Title: Plasmodium berghei PBANKA_0823400 – phosphoglycerate kinase, putative

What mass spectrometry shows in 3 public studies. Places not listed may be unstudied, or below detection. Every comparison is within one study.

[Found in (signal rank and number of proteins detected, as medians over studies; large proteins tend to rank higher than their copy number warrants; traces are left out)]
• zygotes: rank 10 of 1200 (1 study)
• salivary gland (Anopheles gambiae with Plasmodium berghei): rank 940 of 3000 (1 study)
• schizonts: rank 980 of 1800 (1 study)

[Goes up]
• salivary glands of adult female Anopheles gambiae mosquitoes; Plasmodium berghei infection vs uninfected: quantified only in P. berghei infected (n=3)